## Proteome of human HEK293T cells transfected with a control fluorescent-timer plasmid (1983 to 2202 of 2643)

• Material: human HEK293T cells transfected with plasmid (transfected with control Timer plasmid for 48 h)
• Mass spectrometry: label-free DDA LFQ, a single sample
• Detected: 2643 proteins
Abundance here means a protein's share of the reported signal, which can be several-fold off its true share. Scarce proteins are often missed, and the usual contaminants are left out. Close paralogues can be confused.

| gene name | abundance (ppm) |
| --- | --- |
| METTL2B | 34 |
| PURA | 34 |
| COMMD3 | 33 |
| EXOSC3 | 33 |
| DUSP3 | 33 |
| RAD23A | 33 |
| RELCH | 33 |
| BABAM2 | 33 |
| PTPN23 | 33 |
| ALG1 | 33 |
| ELP2 | 33 |
| DCTN6 | 33 |
| LAMB1 | 33 |
| SH3GLB2 | 33 |
| PSME3IP1 | 33 |
| CDK11B/CDK11A | 33 |
| POLE | 33 |
| GMPR2 | 33 |
| ARHGAP17 | 32 |
| SNAPIN | 32 |
| HDGFL2 | 32 |
| SLC12A2 | 32 |
| PCYT1A/PCYT1B | 32 |
| RSRC2 | 32 |
| DFFB | 32 |
| SREK1 | 32 |
| MRPL11 | 32 |
| HK2 | 32 |
| PANK4 | 32 |
| SCRN3 | 32 |
| RNF25 | 32 |
| PPP2R5E | 32 |
| SCPEP1 | 32 |
| OSBPL11 | 32 |
| GEMIN6 | 32 |
| ANKRD17 | 32 |
| ACOX1 | 32 |
| PAWR | 32 |
| NELFB | 31 |
| SHMT1 | 31 |
| RMDN1 | 31 |
| HTT | 31 |
| OVCA2 | 31 |
| ILK | 31 |
| ISOC2 | 31 |
| SART1 | 31 |
| RAB18 | 31 |
| HIP1R | 31 |
| ATP6V0A1 | 31 |
| HACL1 | 31 |
| FXR2 | 31 |
| CDC34 | 31 |
| MRPL3 | 31 |
| PPM1B | 31 |
| METTL26 | 31 |
| ARL1 | 31 |
| NIBAN2 | 31 |
| EML4 | 31 |
| YOD1 | 31 |
| NAPG | 30 |
| LAS1L | 30 |
| EIF1AD | 30 |
| CAP2 | 30 |
| FKBP15 | 30 |
| SGTB | 30 |
| ESYT2 | 30 |
| BABAM1 | 30 |
| RAB11FIP1 | 30 |
| PRKCD | 30 |
| GTF2F2 | 30 |
| MRTO4 | 30 |
| FAM114A2 | 30 |
| ZNF503 | 29 |
| EIF2B5 | 29 |
| POLD3 | 29 |
| FTL | 29 |
| PDCD2L | 29 |
| SAP30BP | 29 |
| IFT25 | 29 |
| GLTP | 29 |
| TBRG4 | 29 |
| LYAR | 29 |
| CMSS1 | 29 |
| TIMM8B | 29 |
| HDHD3 | 29 |
| ABCF3 | 29 |
| STRN4 | 29 |
| CCDC50 | 29 |
| SPC25 | 29 |
| RBM28 | 28 |
| MRPS25 | 28 |
| MPP1 | 28 |
| DESI1 | 28 |
| ACBD6 | 28 |
| USP24 | 28 |
| NLE1 | 28 |
| SPCS1 | 28 |
| ATP5IF1 | 28 |
| NPTN | 28 |
| IRF2BP1 | 28 |
| DDAH2 | 28 |
| VAMP7 | 28 |
| GMNN | 28 |
| DLG1 | 28 |
| EIF2AK2 | 28 |
| SMN1 | 28 |
| HOOK1 | 28 |
| CUEDC2 | 27 |
| GAK | 27 |
| PLBD2 | 27 |
| FKBP8 | 27 |
| SKIC3 | 27 |
| PLRG1 | 27 |
| TBC1D10B | 27 |
| GFUS | 27 |
| ARHGAP35 | 27 |
| SNX4 | 27 |
| ACTR10 | 27 |
| TM9SF4 | 27 |
| NUP85 | 27 |
| RNASEH2C | 27 |
| NUDT9 | 27 |
| HIF1AN | 27 |
| TOR1AIP1 | 27 |
| PLS1 | 27 |
| ARHGEF1 | 27 |
| DUS3L | 27 |
| SCO1 | 27 |
| TTC5 | 27 |
| UBR7 | 26 |
| MTMR1 | 26 |
| ARFGAP1 | 26 |
| STRN | 26 |
| SCOC | 26 |
| RBM15 | 26 |
| EXOC2 | 26 |
| SPTBN2 | 26 |
| RSL1D1 | 26 |
| BCR | 26 |
| ANKS1A | 26 |
| HIP1 | 26 |
| GALNT2 | 26 |
| CARNMT1 | 26 |
| KTI12 | 26 |
| NT5C | 26 |
| BCAT1 | 26 |
| MIPEP | 26 |
| ABRAXAS2 | 26 |
| STXBP1 | 26 |
| PSMG4 | 26 |
| WASHC5 | 26 |
| DPP9 | 26 |
| GM2A | 26 |
| GEMIN7 | 26 |
| PLD3 | 26 |
| MAPK9 | 25 |
| LGALSL | 25 |
| DUSP9 | 25 |
| NOC3L | 25 |
| NELFCD | 25 |
| MAP2K4 | 25 |
| FNTA | 25 |
| PRP4K | 25 |
| OSBPL8 | 25 |
| PPP1CB | 25 |
| FADD | 25 |
| WRNIP1 | 25 |
| FANCD2 | 25 |
| NXF1 | 25 |
| VCPIP1 | 25 |
| CNOT3 | 25 |
| SCAF8 | 25 |
| CAND2 | 25 |
| CASP7 | 25 |
| THOC2 | 25 |
| NAA35 | 25 |
| MLLT11 | 25 |
| SMNDC1 | 25 |
| EPS15 | 25 |
| TCEAL4 | 25 |
| COG2 | 24 |
| FAIM | 24 |
| MYO1C | 24 |
| PRKD2 | 24 |
| GOLGA2 | 24 |
| BCL2L13 | 24 |
| FAM107B | 24 |
| NUDT16 | 24 |
| EIF4E2 | 24 |
| QTRT2 | 24 |
| GLDC | 24 |
| RUFY3 | 24 |
| PEX5 | 24 |
| UBAP2 | 24 |
| DOHH | 24 |
| ALDH5A1 | 24 |
| RABEPK | 24 |
| DNAJC13 | 24 |
| RRP15 | 24 |
| DERA | 24 |
| MRPL38 | 24 |
| ZC3HC1 | 24 |
| LANCL2 | 24 |
| ZWINT | 24 |
| RABL6 | 24 |
| SRR | 24 |
| PRPF39 | 24 |
| SDCBP | 24 |
| NUP188 | 24 |
| PWP1 | 23 |
| EMC1 | 23 |
| NEK7/NEK6 | 23 |
| CCDC97 | 23 |
| ASRGL1 | 23 |
| RNF181 | 23 |
| ZC3H11A | 23 |
| CRLF3 | 23 |
| HPCAL1/HPCA | 23 |
| NUBPL | 23 |
| ATP6AP1 | 23 |